# Schizosaccharomyces pombe SPBC20F10.07 – Uncharacterized membrane protein C20F10.07

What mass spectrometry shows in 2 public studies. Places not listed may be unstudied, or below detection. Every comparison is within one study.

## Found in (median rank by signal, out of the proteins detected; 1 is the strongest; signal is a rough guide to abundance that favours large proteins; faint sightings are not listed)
  cultured cells [#1900 of 3600 (1 study)]

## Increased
  phosphate-free medium for 4 h vs before starvation [Schizosaccharomyces pombe whole-cell lysates]: 1.4-fold
  phosphate-free medium for 8 h vs before starvation [Schizosaccharomyces pombe whole-cell lysates]: 1.8-fold
  phosphate-free medium for 12 h vs before starvation [Schizosaccharomyces pombe whole-cell lysates]: 1.9-fold
  phosphate-free medium for 24 h vs before starvation [Schizosaccharomyces pombe whole-cell lysates]: 1.8-fold